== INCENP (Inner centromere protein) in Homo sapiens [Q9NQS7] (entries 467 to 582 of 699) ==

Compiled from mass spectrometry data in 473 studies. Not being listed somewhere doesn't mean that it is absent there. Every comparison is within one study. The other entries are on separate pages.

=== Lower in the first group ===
  hypoxia vs normoxia, both at pH 6.4, in human SW1222 colorectal cancer cells: 2.2-fold (n=3)
  acidic pH 6.4 vs pH 7.4, both in hypoxia, in human SW1222 colorectal cancer cells: 1.8-fold (n=3)
  Semliki Forest virus infection vs mock, in human THP-1 cells: 3.4-fold (n=4)
  2% DMSO vs N2B27 medium without DMSO, in human naive pluripotent stem cells differentiated in 2D culture toward trophectoderm: 2-fold
  Nutlin-3a (24 h) vs DMSO, in parental cells, in human U2OS osteosarcoma cells: 3.5-fold (n=10)
  100 mM ethanol for 48 h vs untreated, in human VL-17A cells (HepG2 derivative overexpressing alcohol dehydrogenase and CYP2E1): 2.3-fold (n=5)
  etoposide-resistant WERI-ETOR vs parental WERI-RB1, in human WERI-RB1 retinoblastoma cells: 2-fold (n=5)

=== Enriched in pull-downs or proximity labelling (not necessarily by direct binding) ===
  RUNX1 Leu276 peptide pull-down vs beads only, in synthetic peptide pull-downs from human A375 melanoma cell lysate: 3-fold (n=3)
  BRD9-TurboID vs mCherry-TurboID control, in streptavidin pull-downs of biotinylated proteins from human A549 cells expressing BRD9-TurboID vs streptavidin pull-downs of biotinylated proteins from human A549 cells expressing mCherry-TurboID: 4.2-fold (n=3)
  GFP-ELOF1 pull-down vs GFP alone, after UV, in GFP pull-downs from chromatin-enriched fractions of human cells: quantified only in ELOF1 UV (n=4)
  mutant GFP-ELOF1 pull-down vs GFP alone, after UV, in GFP pull-downs from chromatin-enriched fractions of human cells: quantified only in ELOF1 mutant UV (n=4)
  XIST RNA FISH+ labeling vs control, in streptavidin pull-downs of biotinylated proteins from fixed human cultured cells: 2.2-fold (n=3)
  BirA*-ARGLU1 pull-down vs BirA* alone, both vehicle-treated, in BioID streptavidin pull-downs of BirA*-ARGLU1 from human Flp-In T-REx 293 cells vs streptavidin pull-downs of BirA* control from human Flp-In T-REx 293 cells: 14-fold (n=2)
  EHMT2-BirA*Flag pull-down vs BirA*Flag alone, in streptavidin pull-downs from human HEK293 cells: 8.4-fold (n=3)
  EGFP-MAST1 truncation mast116 pull-down vs EGFP alone, in GFP-Trap pull-downs from human HEK293 cells overexpressing EGFP-tagged constructs: quantified only in MAST1 trunc 116 (n=3)
  EGFP-MAST1 truncation mast168 pull-down vs EGFP alone, in GFP-Trap pull-downs from human HEK293 cells overexpressing EGFP-tagged constructs: quantified only in MAST1 trunc 168 (n=3)
  anti-CCT3 IP vs mock IgG IP, nuclear fraction, in pull-downs from the nuclear fraction of DSP-crosslinked human HEK293-F cells: quantified only in nucleus CCT3 (n=4)
  organic solvent extraction followed by Ti4+-IMAC capture vs total cell lysate, in human 293T cells: 19-fold (n=3)
  organic solvent extraction of cross-linked nucleic acid-protein complexes vs total cell lysate, in human 293T cells: 4.3-fold (n=3)
  TurboID-FOXQ1 pull-down vs TurboID alone, in streptavidin pull-downs from human HEK293T cells expressing TurboID, treated with biotin: quantified only in TurboID-FOXQ1 (n=4)
  TurboID-FOXN4 pull-down vs TurboID alone, in streptavidin pull-downs from human 293T cells expressing TurboID: 13-fold (n=3)
  TRMT112-BirA* pull-down vs eGFP-BirA*, in BioID streptavidin pull-downs from human HEK293T cells: quantified only in TRMT112 WT (n=5)
  split TurboID tau repeat domain proximity labeling vs mock transfection, in streptavidin pull-downs of biotinylated proteins from human HEK293T cells: quantified only in split TurboID TauRD (n=6)
  MYB ChIP vs IgG ChIP, both DMSO-treated, in ChIP pull-downs of crosslinked chromatin from human Jurkat cells: 3-fold (n=4)
  MYB ChIP vs IgG ChIP, both dTAG-treated, in ChIP pull-downs of crosslinked chromatin from human Jurkat cells: 4.6-fold (n=4)
  H3K9me3-targeted ProtA-Turbo vs IgG-targeted control, in streptavidin pull-downs after antibody-targeted ProtA-Turbo biotinylation in human MCF7 cells: 110-fold (n=3)
  HA-AURORA A pull-down vs empty vector control, both with RNase treatment, in anti-HA immunoprecipitates from thymidine-synchronized S-phase human MV4-11 cells: quantified only in AURKA bait +RNase (n=2)
  EZH2 ProtA-TurboID vs IgG control, after DMSO, in human NCI-H69 small cell lung cancer cells: 4.4-fold (n=3)
  HILPDA-TurboID pull-down vs NES-TurboID pull-down, in streptavidin pull-downs from human RCC4 clear cell renal carcinoma cells expressing TurboID fusions: 5.1-fold (n=2)
  TurboID-CSN5 with biotin vs without biotin, in streptavidin pull-downs from human RPMI8226 cells expressing TurboID-CSN5: 2-fold (n=3)
  GFP-CSB pull-down vs GFP-NLS alone, in anti-GFP pull-downs from the chromatin-enriched fraction of human U2OS cells expressing GFP-tagged proteins: 2-fold (n=3)
  TRF2 ChIP vs IgG ChIP, in anti-telomere-factor ChIP pull-downs of crosslinked chromatin from human U2OS cells: quantified only in TRF2 ChIP (n=4)
  TRF2 ChIP vs IgG ChIP, in anti-TRF2 ChIP from crosslinked human U2OS cells vs anti-IgG ChIP from crosslinked human U2OS cells: quantified only in TRF2 ChIP (n=4)
  H3K9me3-targeted ProtA-Turbo vs IgG-targeted control, in streptavidin pull-downs after antibody-targeted ProtA-Turbo biotinylation in human U937 cells: 59-fold (n=3)

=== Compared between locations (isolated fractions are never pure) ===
  nucleus vs cytoplasm in mock-infected cells, in Homo sapiens cultured cells: quantified only in mock nucleus (n=4)
  fibroblasts vs iPSCs, in Homo sapiens: 3.7-fold lower (n=3)
  foreskin fibroblasts vs H9 embryonic stem cells, in Homo sapiens: 1.7-fold lower (n=3)
  foreskin fibroblasts vs HS980 embryonic stem cells, in Homo sapiens: 1.9-fold lower (n=3)
  nuclear vs cytoplasmic fraction, mock-infected, in Homo sapiens foreskin fibroblasts: quantified only in Nucleus mock (n=3)
  nuclear fraction vs cytoplasmic fraction, in Homo sapiens HEK293F cells: quantified only in nucleus input (n=4)
  HepG2 cells vs PH5CH hepatocytes, in Homo sapiens: 3.6-fold lower (n=3)
  HUVECs vs iPSCs, in Homo sapiens: 10-fold lower (n=3)
  30,000 g pellet vs 10,000 g pellet, in extracellular vesicles from conditioned medium of human Jurkat cells: 1.9-fold lower (n=3)
  100,000 g pellet vs 10,000 g pellet, in extracellular vesicles from conditioned medium of human Jurkat cells: 5.9-fold lower (n=3)
  nucleus vs whole cell input, in human neural stem cells: 7.8-fold higher (n=4)
  nucleus vs cytosol, in human neural stem cells: 20-fold higher (n=4)
  RKO cells vs iPSCs, in Homo sapiens: 1.9-fold lower (n=3)
  skull vs pelvis, in Homo sapiens: 3.7-fold higher (n=15)
  skull vs vertebra, in Homo sapiens: 2.1-fold higher (n=15)

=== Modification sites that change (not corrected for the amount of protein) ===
  K327 acetylation (Q9NQS7): HDAC3 knockout with catalytically inactive HDAC3 vs wild type, in human HAP1 cells: 1.6-fold higher (n=3)
  S103 phosphorylation (Q9NQS7): USP7 inhibitor (2 h) vs untreated, in human retinal pigment epithelial cells: 1.5-fold lower (n=3)
  S103 phosphorylation (Q9NQS7): USP7 inhibitor (4 h) vs untreated, in human retinal pigment epithelial cells: 1.6-fold lower (n=2)
  S103 phosphorylation (Q9NQS7): okadaic acid vs untreated, in human retinal pigment epithelial cells: 2.1-fold higher (n=3)
  S106 phosphorylation (Q9NQS7): USP7 inhibitor (2 h) vs untreated, in human retinal pigment epithelial cells: 1.4-fold lower (n=3)
  S106 phosphorylation (Q9NQS7): USP7 inhibitor (4 h) vs untreated, in human retinal pigment epithelial cells: 1.6-fold lower (n=2)
  S106 phosphorylation (Q9NQS7): okadaic acid vs untreated, in human retinal pigment epithelial cells: 2.1-fold higher (n=3)
  S119 phosphorylation (Q9NQS7): vvDD-IL2 vaccinia virus infection vs mock, in human PANC-1 pancreatic carcinoma cells: 1.7-fold lower (n=4)
  S119 phosphorylation (Q9NQS7): 10 µM ALGERNON (72 h) vs untreated, in human U251 glioblastoma cells: 1.6-fold higher (n=4)
  S142 phosphorylation (Q9NQS7): USP7 inhibitor (2 h) vs untreated, in human retinal pigment epithelial cells: 1.6-fold higher (n=3)
  S142 phosphorylation (Q9NQS7): USP7 inhibitor (4 h) vs untreated, in human retinal pigment epithelial cells: 2.1-fold higher (n=2)
  S142 phosphorylation (Q9NQS7): DYRK1A(WT)-SFB overexpression vs parental, in human RPE-1 retinal pigment epithelial cells: 2.5-fold lower (n=4)
  S142 phosphorylation (Q9NQS7): kinase-dead DYRK1A(K188R)-SFB vs wild-type DYRK1A-SFB overexpression, in human RPE-1 retinal pigment epithelial cells: 2.3-fold higher (n=4)
  S143 phosphorylation (Q9NQS7): 10% serum (10 min) vs untreated, in human DLD-1 cells: 1.7-fold lower (n=4)
  S143 phosphorylation (Q9NQS7): USP7 inhibitor (2 h) vs untreated, in human retinal pigment epithelial cells: 1.5-fold higher (n=3)
  S143 phosphorylation (Q9NQS7): USP7 inhibitor (4 h) vs untreated, in human retinal pigment epithelial cells: 1.9-fold higher (n=2)
  S148 phosphorylation (Q9NQS7): USP7 inhibitor (2 h) vs untreated, in human retinal pigment epithelial cells: 1.5-fold higher (n=3)
  S148 phosphorylation (Q9NQS7): USP7 inhibitor (4 h) vs untreated, in human retinal pigment epithelial cells: 1.9-fold higher (n=2)
  S148 phosphorylation (Q9NQS7): DYRK1A(WT)-SFB overexpression vs parental, in human RPE-1 retinal pigment epithelial cells: 3.1-fold lower (n=4)
  S148 phosphorylation (Q9NQS7): kinase-dead DYRK1A(K188R)-SFB vs wild-type DYRK1A-SFB overexpression, in human RPE-1 retinal pigment epithelial cells: 2.7-fold higher (n=4)
  S148 phosphorylation (Q9NQS7): 10 µM ALGERNON (72 h) vs untreated, in human U251 glioblastoma cells: 1.7-fold higher (n=4)
  S197 phosphorylation (Q9NQS7): CT45 siRNA vs control siRNA, untreated, in human 59M ovarian cancer cells: 1.8-fold higher (n=4)
  S197 phosphorylation (Q9NQS7): CT45 siRNA vs control siRNA, carboplatin, in human 59M ovarian cancer cells: 1.9-fold higher (n=4)
  S197 phosphorylation (Q9NQS7): cardiac progenitor cell EVs (30 min) vs PBS, in human HMEC-1 microvascular endothelial cells: 2.2-fold higher (n=3)
  S197 phosphorylation (Q9NQS7): activation for 6 h vs unstimulated, in human Jurkat T cells: 2-fold higher (n=3)
  S197 phosphorylation (Q9NQS7): copanlisib (24 h) vs vehicle control (24 h), in human pancreatic ductal adenocarcinoma cells: 1.7-fold lower (n=3)
  S197 phosphorylation (Q9NQS7): copanlisib plus subasumstat (24 h) vs vehicle control (24 h), in human pancreatic ductal adenocarcinoma cells: 1.7-fold lower (n=3)
  S197 phosphorylation (Q9NQS7): DYRK1B-SFB overexpression (doxycycline, 36 h) vs DYRK1B control line, in human RPE1 epithelial cells: 1.5-fold lower (n=2)
  S214 phosphorylation (Q9NQS7): 10% serum (10 min) vs untreated, in human DLD-1 cells: 1.5-fold higher (n=4)
  S214 phosphorylation (Q9NQS7): orthochromatic stage vs polychromatophilic stage, in FACS-sorted erythroid cells from in vitro differentiation of human CD34+ hematopoietic stem and progenitor cells: 3.9-fold lower (n=4)
  S214 phosphorylation (Q9NQS7): activation for 6 h vs unstimulated, in human Jurkat T cells: 1.9-fold higher (n=3)
  S214 phosphorylation (Q9NQS7): copanlisib plus subasumstat (24 h) vs vehicle control (24 h), in human pancreatic ductal adenocarcinoma cells: 1.7-fold lower (n=3)
  S214 phosphorylation (Q9NQS7): 8 days vs 0 min of differentiation, in human pluripotent stem cells differentiating into cerebral organoids: 1.5-fold lower (n=4)
  S218 phosphorylation (Q9NQS7): MRTX1257 (24 h) vs DMSO, in human NCI-H358 lung cancer cells: 1.7-fold lower (n=4)
  S218 phosphorylation (Q9NQS7): 10% serum (10 min) vs untreated, in human HaCaT cells: 57-fold higher (n=4)
  S218 phosphorylation (Q9NQS7): 10 µM ALGERNON (72 h) vs untreated, in human U251 glioblastoma cells: 2.4-fold higher (n=4)
  S263 phosphorylation (Q9NQS7): hypoxia and glucose deprivation vs normoxia and glucose-replete, in human 5637 bladder cancer cells: 2.1-fold lower (n=3)
  S263 phosphorylation (Q9NQS7): CT45 siRNA vs control siRNA, untreated, in human 59M ovarian cancer cells: 1.7-fold lower (n=4)
  S263 phosphorylation (Q9NQS7): 30 min anti-IgM stimulation vs unstimulated, both with DMSO solvent, in human BL-2 Burkitt lymphoma cells: 1.5-fold higher (n=2)
  S263 phosphorylation (Q9NQS7): orthochromatic stage vs polychromatophilic stage, in FACS-sorted erythroid cells from in vitro differentiation of human CD34+ hematopoietic stem and progenitor cells: 2.2-fold lower (n=4)
  S263 phosphorylation (Q9NQS7): cardiac progenitor cell EVs (30 min) vs PBS, in human HMEC-1 microvascular endothelial cells: 2.3-fold higher (n=3)
  S263 phosphorylation (Q9NQS7): calcium ionophore-derived EVs (30 min) vs PBS, in human HMEC-1 microvascular endothelial cells: 1.8-fold higher (n=3)
  S263 phosphorylation (Q9NQS7): activation for 15 min vs unstimulated, in human Jurkat T cells: 2-fold higher (n=3)
  S263 phosphorylation (Q9NQS7): MRTX1257 (24 h) vs DMSO, in human MIA PaCa-2 pancreatic cancer cells: 2.1-fold lower (n=4)
  S263 phosphorylation (Q9NQS7): cisplatin for 24 h vs untreated, V5-CT45 cells, in human OVCAR5 ovarian cancer cells: 1.9-fold lower (n=4)
  S263 phosphorylation (Q9NQS7): okadaic acid vs untreated, in human retinal pigment epithelial cells: 1.4-fold lower (n=3)
  S263 phosphorylation (Q9NQS7): DYRK1B-SFB overexpression (doxycycline, 36 h) vs DYRK1B control line, in human RPE1 epithelial cells: 1.6-fold lower (n=2)
  S263 phosphorylation (Q9NQS7): DYRK1A(WT)-SFB overexpression vs parental, in human RPE-1 retinal pigment epithelial cells: 5-fold lower (n=4)
  S263 phosphorylation (Q9NQS7): kinase-dead DYRK1A(K188R)-SFB vs wild-type DYRK1A-SFB overexpression, in human RPE-1 retinal pigment epithelial cells: 4.9-fold higher (n=4)
  S263 phosphorylation (Q9NQS7): SCF (8 min) vs untreated, in human skin-derived mast cells cultured from skin: 1.9-fold higher (n=3)
  S263 phosphorylation (Q9NQS7): SCF (8 min) vs untreated, in human skin-derived mast cells cultured from foreskin tissue: 1.9-fold higher (n=3)
  S263 phosphorylation (Q9NQS7): 8 days vs 0 min of differentiation, in human pluripotent stem cells differentiating into cerebral organoids: 1.5-fold lower (n=4)
  S263 phosphorylation (Q9NQS7): LB-100 (4 µM, 12 h) vs untreated, in human SW-480 colorectal adenocarcinoma cells: 1.7-fold lower (n=4)
  S263 phosphorylation (Q9NQS7): MRTX1257 (24 h) vs DMSO, in human SW837 colorectal cancer cells: 1.5-fold lower (n=4)
  S263 phosphorylation (Q9NQS7): 10 µM ALGERNON (72 h) vs untreated, in human U251 glioblastoma cells: 1.5-fold higher (n=4)
  S269 and/or S275 phosphorylation (Q9NQS7): 10 µM ALGERNON (72 h) vs untreated, in human U251 glioblastoma cells: 1.7-fold higher (n=4)
  S275 phosphorylation (Q9NQS7): 30 min anti-IgM stimulation vs unstimulated, both with DMSO solvent, in human BL-2 Burkitt lymphoma cells: 1.6-fold lower (n=2)
  S275 phosphorylation (Q9NQS7): MRTX1257 (24 h) vs DMSO, in human NCI-H358 lung cancer cells: 1.7-fold lower (n=4)
  S275 phosphorylation (Q9NQS7): 10% serum (10 min) vs untreated, in human HaCaT cells: 1.8-fold lower (n=4)
  S275 phosphorylation (Q9NQS7): MRTX1257 (24 h) vs DMSO, in human MIA PaCa-2 pancreatic cancer cells: 1.6-fold lower (n=4)
  S275 phosphorylation (Q9NQS7): 10% serum (10 min) vs untreated, in human MIA PaCa-2 cells: 1.7-fold lower (n=4)
  S275 phosphorylation (Q9NQS7): vvDD-IL2 vaccinia virus infection vs mock, in human PANC-1 pancreatic carcinoma cells: 1.4-fold lower (n=4)
  S275 phosphorylation (Q9NQS7): DYRK1A(WT)-SFB overexpression vs parental, in human RPE-1 retinal pigment epithelial cells: 4.4-fold lower (n=4)
  S275 phosphorylation (Q9NQS7): kinase-dead DYRK1A(K188R)-SFB vs wild-type DYRK1A-SFB overexpression, in human RPE-1 retinal pigment epithelial cells: 3.3-fold higher (n=4)
  S275 phosphorylation (Q9NQS7): 8 days vs 0 min of differentiation, in human pluripotent stem cells differentiating into cerebral organoids: 1.4-fold lower (n=4)
  S275 phosphorylation (Q9NQS7): additional 10% serum (10 min) vs untreated, in human SU-DHL-4 cells: 1.7-fold lower (n=4)
  S275 phosphorylation (Q9NQS7): ionizing irradiation vs untreated, urea lysis, in human U2OS osteosarcoma cells: 4.8-fold lower (n=3)